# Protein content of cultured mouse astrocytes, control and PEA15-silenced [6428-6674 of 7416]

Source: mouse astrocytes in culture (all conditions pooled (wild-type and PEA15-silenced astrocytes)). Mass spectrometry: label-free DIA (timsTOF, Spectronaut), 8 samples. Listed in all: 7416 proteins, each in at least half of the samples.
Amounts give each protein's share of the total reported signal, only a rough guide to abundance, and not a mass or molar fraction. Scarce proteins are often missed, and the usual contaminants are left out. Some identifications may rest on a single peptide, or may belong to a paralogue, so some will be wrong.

Rap1gap (Rap1 GTPase-activating protein 1) | 9 ppm, detected in 5 of 8
Itfg1 (T-cell immunomodulatory protein) | 9 ppm
P3h4 (Endoplasmic reticulum protein SC65) | 9 ppm, detected in 5 of 8
Cep85 (Centrosomal protein of 85 kDa) | 9 ppm, detected in 5 of 8
Traf4 (TNF receptor-associated factor 4) | 9 ppm
Rnf187 (E3 ubiquitin-protein ligase RNF187) | 9 ppm
Slc23a2 (Solute carrier family 23 member 2) | 9 ppm, detected in 7 of 8
Mpv17l2 (Mpv17-like protein 2) | 9 ppm, detected in 4 of 8
Alg9 (Alpha-1,2-mannosyltransferase ALG9) | 9 ppm
Ncoa2 (Nuclear receptor coactivator 2) | 9 ppm
Mnat1 (CDK-activating kinase assembly factor MAT1) | 9 ppm
Trafd1 (TRAF-type zinc finger domain-containing protein 1) | 9 ppm
Foxg1 (Forkhead box protein G1) | 9 ppm, detected in 6 of 8
Gas6 (Growth arrest-specific protein 6) | 8.9 ppm
Cptp (Ceramide-1-phosphate transfer protein) | 8.9 ppm
Dhrsx (Polyprenol dehydrogenase) | 8.9 ppm
Tle4 (Transducin-like enhancer protein 4) | 8.9 ppm
Fam117b (Protein FAM117B) | 8.9 ppm
Ifi205a (Interferon-activable protein 205-A) | 8.9 ppm, detected in 5 of 8
Cercam (Inactive glycosyltransferase 25 family member 3) | 8.9 ppm, detected in 5 of 8
Dennd5b (DENN domain-containing protein 5B) | 8.9 ppm
Focad (Focadhesin) | 8.9 ppm
Stard7 (StAR-related lipid transfer protein 7, mitochondrial) | 8.9 ppm, detected in 6 of 8
Stk11 (Serine/threonine-protein kinase STK11) | 8.9 ppm
Wdr73 (Integrator complex assembly factor WDR73) | 8.9 ppm, detected in 6 of 8
Dlg3 (Disks large homolog 3) | 8.9 ppm
Nexn (Nexilin) | 8.9 ppm
Itch (E3 ubiquitin-protein ligase Itchy) | 8.9 ppm
Lcp2 (Lymphocyte cytosolic protein 2) | 8.9 ppm
R3hcc1l (Coiled-coil domain-containing protein R3HCC1L) | 8.8 ppm
Nsrp1 (Nuclear speckle splicing regulatory protein 1) | 8.8 ppm
Sesn3 (Sestrin-3) | 8.8 ppm, detected in 6 of 8
Zwilch (Protein zwilch homolog) | 8.8 ppm, detected in 7 of 8
Csgalnact1 (Chondroitin sulfate N-acetylgalactosaminyltransferase 1) | 8.8 ppm, detected in 7 of 8
Prim2 (DNA primase large subunit) | 8.8 ppm
Snx10 (Sorting nexin-10) | 8.8 ppm
Ate1 (Arginyl-tRNA--protein transferase 1) | 8.8 ppm
Bri3 (Membrane protein BRI3) | 8.8 ppm, detected in 5 of 8
Slc25a44 (Solute carrier family 25 member 44) | 8.8 ppm, detected in 5 of 8
Hspb6 (Heat shock protein beta-6) | 8.8 ppm, detected in 7 of 8
Tbc1d20 (TBC1 domain family member 20) | 8.8 ppm, detected in 4 of 8
Rnpc3 (RNA-binding region-containing protein 3) | 8.8 ppm, detected in 5 of 8
Dnaaf2 (Protein kintoun) | 8.8 ppm
Pex7 (Peroxisomal targeting signal 2 receptor) | 8.8 ppm
Maf1 (Repressor of RNA polymerase III transcription MAF1 homolog) | 8.8 ppm, detected in 6 of 8
Pan2 (PAN2-PAN3 deadenylation complex catalytic subunit Pan2) | 8.8 ppm
Heg1 (Protein HEG homolog 1) | 8.8 ppm
Tnks (Poly [ADP-ribose] polymerase tankyrase-1) | 8.7 ppm, detected in 4 of 8
Utp6 (U3 small nucleolar RNA-associated protein 6 homolog) | 8.7 ppm
Arrb2 (Beta-arrestin-2) | 8.7 ppm
Oasl2 (2'-5'-oligoadenylate synthase-like protein 2) | 8.7 ppm, detected in 4 of 8
Cwc15 (Spliceosome-associated protein CWC15 homolog) | 8.7 ppm
Palm3 (Paralemmin-3) | 8.7 ppm, detected in 6 of 8
Kctd15 (BTB/POZ domain-containing protein KCTD15) | 8.7 ppm
Timm17a (Mitochondrial import inner membrane translocase subunit Tim17-A) | 8.7 ppm, detected in 6 of 8
Ngef (Ephexin-1) | 8.7 ppm
Mterf2 (Transcription termination factor 2, mitochondrial) | 8.7 ppm
Ing1 (Inhibitor of growth protein 1) | 8.7 ppm, detected in 6 of 8
Kndc1 (Kinase non-catalytic C-lobe domain-containing protein 1) | 8.7 ppm, detected in 7 of 8
Ly6h (Lymphocyte antigen 6H) | 8.7 ppm, detected in 7 of 8
Sephs2 (Selenide, water dikinase 2) | 8.7 ppm
Pola1 (DNA polymerase alpha catalytic subunit) | 8.7 ppm
Ccdc80 (Coiled-coil domain-containing protein 80) | 8.6 ppm, detected in 7 of 8
Zeb2 (Zinc finger E-box-binding homeobox 2) | 8.6 ppm
Slc36a1 (Proton-coupled amino acid transporter 1) | 8.6 ppm
Mogat2 (2-acylglycerol O-acyltransferase 2) | 8.6 ppm
Crtc3 (CREB-regulated transcription coactivator 3) | 8.6 ppm, detected in 6 of 8
Tbc1d12 (TBC1 domain family member 12) | 8.6 ppm, detected in 4 of 8
Tial1 (Nucleolysin TIAR) | 8.6 ppm
Dcaf11 (DDB1- and CUL4-associated factor 11) | 8.6 ppm
Themis2 (Protein THEMIS2) | 8.6 ppm
Znf609 (Zinc finger protein 609) | 8.5 ppm
Rbm47 (RNA-binding protein 47) | 8.5 ppm
Arl6ip4 (ADP-ribosylation factor-like protein 6-interacting protein 4) | 8.5 ppm, detected in 7 of 8
Prdm16 (Histone-lysine N-methyltransferase PRDM16) | 8.5 ppm
Pam (Peptidyl-glycine alpha-amidating monooxygenase) | 8.5 ppm
Riok3 (Serine/threonine-protein kinase RIO3) | 8.5 ppm, detected in 5 of 8
Slc29a3 (Equilibrative nucleoside transporter 3) | 8.5 ppm
Rps19bp1 (Active regulator of SIRT1) | 8.5 ppm
Dlg5 (Disks large homolog 5) | 8.5 ppm
Gnptab (N-acetylglucosamine-1-phosphotransferase subunits alpha/beta) | 8.5 ppm
Map2k5 (Dual specificity mitogen-activated protein kinase kinase 5) | 8.5 ppm
Dctn3 (Dynactin subunit 3) | 8.5 ppm
P0C913 (Overexpressed in colon carcinoma 1 protein homolog) | 8.4 ppm
Meaf6 (Chromatin modification-related protein MEAF6) | 8.4 ppm
Ppfibp2 (Liprin-beta-2) | 8.4 ppm
Atrx (Transcriptional regulator ATRX) | 8.4 ppm
Wac (WW domain-containing adapter protein with coiled-coil) | 8.4 ppm
Mafg (Transcription factor MafG) | 8.4 ppm, detected in 5 of 8
Klhl26 (Kelch-like protein 26) | 8.4 ppm
Paip2 (Polyadenylate-binding protein-interacting protein 2) | 8.4 ppm, detected in 6 of 8
Ptpre (Receptor-type tyrosine-protein phosphatase epsilon) | 8.4 ppm
Bgn (Biglycan) | 8.4 ppm
Tmem53 (Transmembrane protein 53) | 8.4 ppm, detected in 7 of 8
Mbtps2 (Membrane-bound transcription factor site-2 protease) | 8.4 ppm, detected in 6 of 8
Pld1 (Phospholipase D1) | 8.4 ppm
Clcn7 (H(+)/Cl(-) exchange transporter 7) | 8.4 ppm
Smap2 (Stromal membrane-associated protein 2) | 8.3 ppm
Tdp2 (Tyrosyl-DNA phosphodiesterase 2) | 8.3 ppm, detected in 7 of 8
Gda (Guanine deaminase) | 8.3 ppm
Hira (Protein HIRA) | 8.3 ppm, detected in 7 of 8
Trip10 (Cdc42-interacting protein 4) | 8.3 ppm
Hus1 (Checkpoint protein HUS1) | 8.3 ppm, detected in 4 of 8
Polr2g (DNA-directed RNA polymerase II subunit RPB7) | 8.3 ppm
Q3TEI4 (Uncharacterized protein C15orf39 homolog) | 8.3 ppm
Stau2 (Double-stranded RNA-binding protein Staufen homolog 2) | 8.3 ppm
Znf706 (Zinc finger protein 706) | 8.3 ppm, detected in 4 of 8
Camsap1 (Calmodulin-regulated spectrin-associated protein 1) | 8.3 ppm
Slc7a8 (Large neutral amino acids transporter small subunit 2) | 8.3 ppm, detected in 7 of 8
Wnk3 (Serine/threonine-protein kinase WNK3) | 8.3 ppm, detected in 6 of 8
Noc2l (Nucleolar complex protein 2 homolog) | 8.3 ppm, detected in 7 of 8
Rin3 (Ras and Rab interactor 3) | 8.3 ppm, detected in 7 of 8
Niban1 (Protein Niban 1) | 8.3 ppm, detected in 7 of 8
Eepd1 (Endonuclease/exonuclease/phosphatase family domain-containing protein 1) | 8.3 ppm, detected in 7 of 8
Kcnk1 (Potassium channel subfamily K member 1) | 8.2 ppm, detected in 7 of 8
Arnt2 (Aryl hydrocarbon receptor nuclear translocator 2) | 8.2 ppm
Sms (Spermine synthase) | 8.2 ppm
Nnt (NAD(P) transhydrogenase, mitochondrial) | 8.2 ppm, detected in 6 of 8
Mcrs1 (Microspherule protein 1) | 8.2 ppm, detected in 7 of 8
Mthfr (Methylenetetrahydrofolate reductase (NADPH)) | 8.2 ppm, detected in 6 of 8
Scai (Protein SCAI) | 8.2 ppm, detected in 7 of 8
Ctnna3 (Catenin alpha-3) | 8.2 ppm, detected in 4 of 8
Pstk (L-seryl-tRNA(Sec) kinase) | 8.2 ppm, detected in 6 of 8
Nipbl (Nipped-B-like protein) | 8.2 ppm
Gtpbp3 (5-taurinomethyluridine-[tRNA] synthase subunit GTPB3, mitochondrial) | 8.2 ppm
Atp13a2 (Polyamine-transporting ATPase 13A2) | 8.2 ppm
Fam3a (Protein FAM3A) | 8.2 ppm
Ltv1 (Protein LTV1 homolog) | 8.2 ppm, detected in 6 of 8
Zdhhc6 (Palmitoyltransferase ZDHHC6) | 8.1 ppm, detected in 6 of 8
Slc27a3 (Long-chain fatty acid transport protein 3) | 8.1 ppm, detected in 6 of 8
Tada3 (Transcriptional adapter 3) | 8.1 ppm, detected in 6 of 8
Hells (Lymphocyte-specific helicase) | 8.1 ppm, detected in 5 of 8
Asphd2 (Aspartate beta-hydroxylase domain-containing protein 2) | 8.1 ppm, detected in 6 of 8
Smg6 (Telomerase-binding protein EST1A) | 8.1 ppm
Zmat2 (Zinc finger matrin-type protein 2) | 8.1 ppm
Dnai4 (Dynein axonemal intermediate chain 4) | 8.1 ppm, detected in 7 of 8
Pex3 (Peroxisomal biogenesis factor 3) | 8.1 ppm
Atp11b (Phospholipid-transporting ATPase IF) | 8.1 ppm, detected in 7 of 8
Ajuba (LIM domain-containing protein ajuba) | 8.1 ppm, detected in 5 of 8
Cox15 (Heme A synthase COX15) | 8.1 ppm
Runx2 (Runt-related transcription factor 2) | 8.1 ppm, detected in 5 of 8
Ldlrap1 (Low density lipoprotein receptor adapter protein 1) | 8.1 ppm
Ppcdc (Phosphopantothenoylcysteine decarboxylase) | 8.1 ppm
Exd2 (Exonuclease 3'-5' domain-containing protein 2) | 8.1 ppm
Dennd11 (DENN domain-containing protein 11) | 8.1 ppm, detected in 5 of 8
Agpat2 (1-acyl-sn-glycerol-3-phosphate acyltransferase beta) | 8 ppm, detected in 5 of 8
Nfic (Nuclear factor 1 C-type) | 8 ppm
Ero1b (ERO1-like protein beta) | 8 ppm
Dusp12 (Dual specificity protein phosphatase 12) | 8 ppm
Ugt8 (2-hydroxyacylsphingosine 1-beta-galactosyltransferase) | 8 ppm
Hspg2 (Basement membrane-specific heparan sulfate proteoglycan core protein) | 8 ppm
Sh3d19 (SH3 domain-containing protein 19) | 8 ppm
Mcm3ap (Germinal-center associated nuclear protein) | 8 ppm
Polr3d (DNA-directed RNA polymerase III subunit RPC4) | 8 ppm, detected in 6 of 8
Psrc1 (Proline/serine-rich coiled-coil protein 1) | 8 ppm, detected in 5 of 8
Dffa (DNA fragmentation factor subunit alpha) | 8 ppm, detected in 6 of 8
Surf2 (Surfeit locus protein 2) | 8 ppm
Nudt8 (Mitochondrial coenzyme A diphosphatase NUDT8) | 8 ppm, detected in 6 of 8
Marchf6 (E3 ubiquitin-protein ligase MARCHF6) | 8 ppm
Ezh2 (Histone-lysine N-methyltransferase EZH2) | 8 ppm
Sec62 (Translocation protein SEC62) | 7.9 ppm
Pir (Pirin) | 7.9 ppm
Nsl1 (Kinetochore-associated protein NSL1 homolog) | 7.9 ppm
Nat8f1 (N-acetyltransferase 8F1) | 7.9 ppm, detected in 5 of 8
Rasa2 (Ras GTPase-activating protein 2) | 7.9 ppm, detected in 7 of 8
Ncaph (Condensin complex subunit 2) | 7.9 ppm
Bag4 (BAG family molecular chaperone regulator 4) | 7.9 ppm
Pex6 (Peroxisomal ATPase PEX6) | 7.9 ppm, detected in 6 of 8
Def8 (Differentially expressed in FDCP 8) | 7.9 ppm, detected in 5 of 8
Hddc3 (Guanosine-3',5'-bis(diphosphate) 3'-pyrophosphohydrolase MESH1) | 7.9 ppm, detected in 7 of 8
Pfkfb4 (6-phosphofructo-2-kinase/fructose-2,6-bisphosphatase 4) | 7.8 ppm, detected in 5 of 8
Rnf214 (RING finger protein 214) | 7.8 ppm
Dnajc17 (DnaJ homolog subfamily C member 17) | 7.8 ppm, detected in 6 of 8
Clcn3 (H(+)/Cl(-) exchange transporter 3) | 7.8 ppm
Utp14a (U3 small nucleolar RNA-associated protein 14 homolog A) | 7.8 ppm
Mcl1 (Induced myeloid leukemia cell differentiation protein Mcl-1 homolog) | 7.8 ppm, detected in 6 of 8
Stard4 (StAR-related lipid transfer protein 4) | 7.8 ppm
Rpusd2 (Pseudouridylate synthase RPUSD2) | 7.8 ppm
Slc9a8 (Sodium/hydrogen exchanger 8) | 7.8 ppm, detected in 4 of 8
Dcaf6 (DDB1- and CUL4-associated factor 6) | 7.8 ppm, detected in 4 of 8
Bicc1 (Protein bicaudal C homolog 1) | 7.8 ppm, detected in 6 of 8
Rnf130 (E3 ubiquitin-protein ligase RNF130) | 7.8 ppm
Fbxl2 (F-box/LRR-repeat protein 2) | 7.8 ppm, detected in 5 of 8
Aen (Apoptosis-enhancing nuclease) | 7.8 ppm
Cd99l2 (CD99 antigen-like protein 2) | 7.7 ppm, detected in 7 of 8
Hpse (Heparanase) | 7.7 ppm
Senp1 (Sentrin-specific protease 1) | 7.7 ppm, detected in 6 of 8
Smarcad1 (SWI/SNF-related matrix-associated actin-dependent regulator of chromatin subfamily A containing DEAD/H box 1) | 7.7 ppm, detected in 6 of 8
Chd1 (Chromodomain-helicase-DNA-binding protein 1) | 7.7 ppm
Srebf1 (Sterol regulatory element-binding protein 1) | 7.7 ppm, detected in 6 of 8
Dvl3 (Segment polarity protein dishevelled homolog DVL-3) | 7.7 ppm
Shtn1 (Shootin-1) | 7.7 ppm
Sypl1 (Synaptophysin-like protein 1) | 7.7 ppm
Zbtb45 (Zinc finger and BTB domain-containing protein 45) | 7.7 ppm, detected in 5 of 8
Colec12 (Collectin-12) | 7.7 ppm
Chd5 (Chromodomain-helicase-DNA-binding protein 5) | 7.7 ppm, detected in 6 of 8
Cmtm3 (CKLF-like MARVEL transmembrane domain-containing protein 3) | 7.7 ppm, detected in 6 of 8
Dnajc24 (DnaJ homolog subfamily C member 24) | 7.6 ppm
Thoc5 (THO complex subunit 5 homolog) | 7.6 ppm
Als2 (Alsin) | 7.6 ppm
Znf219 (Zinc finger protein 219) | 7.6 ppm
Plxna3 (Plexin-A3) | 7.6 ppm, detected in 7 of 8
Pla2g6 (85/88 kDa calcium-independent phospholipase A2) | 7.6 ppm
Mid2 (Probable E3 ubiquitin-protein ligase MID2) | 7.6 ppm
Zrsr2 (U2 small nuclear ribonucleoprotein auxiliary factor 35 kDa subunit-related protein 2) | 7.6 ppm, detected in 7 of 8
Q8BGC1 (UPF0489 protein C5orf22 homolog) | 7.6 ppm
Gstm4 (Glutathione S-transferase Mu 4) | 7.6 ppm, detected in 6 of 8
Top3b (DNA topoisomerase 3-beta-1) | 7.6 ppm
Grk5 (G protein-coupled receptor kinase 5) | 7.6 ppm, detected in 5 of 8
Spart (Spartin) | 7.6 ppm
Spata18 (Mitochondria-eating protein) | 7.6 ppm, detected in 4 of 8
Rc3h1 (Roquin-1) | 7.6 ppm
Mrps14 (Small ribosomal subunit protein uS14m) | 7.6 ppm
Pid1 (PTB-containing, cubilin and LRP1-interacting protein) | 7.6 ppm
Odc1 (Ornithine decarboxylase) | 7.6 ppm, detected in 6 of 8
Cdk12 (Cyclin-dependent kinase 12) | 7.6 ppm
Arfgef3 (Brefeldin A-inhibited guanine nucleotide-exchange protein 3) | 7.6 ppm
Tmem41b (Transmembrane protein 41B) | 7.5 ppm, detected in 7 of 8
Rbl2 (Retinoblastoma-like protein 2) | 7.5 ppm, detected in 7 of 8
Ddx56 (Probable ATP-dependent RNA helicase DDX56) | 7.5 ppm
Cbs (Cystathionine beta-synthase) | 7.5 ppm, detected in 7 of 8
Sec14l1 (SEC14-like protein 1) | 7.5 ppm, detected in 4 of 8
Mau2 (MAU2 chromatid cohesion factor homolog) | 7.5 ppm
Klc2 (Kinesin light chain 2) | 7.5 ppm
C1galt1c1 (C1GALT1-specific chaperone 1) | 7.5 ppm, detected in 5 of 8
Crmp1 (Dihydropyrimidinase-related protein 1) | 7.5 ppm
Nynrin (Protein NYNRIN) | 7.5 ppm
Armh3 (Armadillo-like helical domain-containing protein 3) | 7.5 ppm
Chchd7 (Coiled-coil-helix-coiled-coil-helix domain-containing protein 7) | 7.5 ppm
Dapk1 (Death-associated protein kinase 1) | 7.5 ppm, detected in 7 of 8
Gpc4 (Glypican-4) | 7.4 ppm
Casc3 (Protein CASC3) | 7.4 ppm, detected in 7 of 8
Tmem219 (Insulin-like growth factor-binding protein 3 receptor) | 7.4 ppm, detected in 4 of 8
Hspb1 (Heat shock protein beta-1) | 7.4 ppm
Prxl2b (Prostamide/prostaglandin F synthase) | 7.4 ppm
Polr2l (DNA-directed RNA polymerases I, II, and III subunit RPABC5) | 7.4 ppm, detected in 7 of 8
Polr2k (DNA-directed RNA polymerases I, II, and III subunit RPABC4) | 7.4 ppm, detected in 7 of 8
Nxt1 (NTF2-related export protein 1) | 7.4 ppm, detected in 5 of 8
Lacc1 (Purine nucleoside phosphorylase LACC1) | 7.4 ppm
Chd1l (Chromodomain-helicase-DNA-binding protein 1-like) | 7.4 ppm
Ggct (Gamma-glutamylcyclotransferase) | 7.4 ppm, detected in 5 of 8
Dgkg (Diacylglycerol kinase gamma) | 7.4 ppm
Snx29 (Sorting nexin-29) | 7.4 ppm, detected in 5 of 8
Dnah5 (Dynein axonemal heavy chain 5) | 7.4 ppm, detected in 6 of 8
Gcfc2 (Intron Large complex component GCFC2) | 7.4 ppm, detected in 7 of 8
Appbp2 (Amyloid protein-binding protein 2) | 7.4 ppm, detected in 7 of 8
Ptp4a3 (Protein tyrosine phosphatase type IVA 3) | 7.4 ppm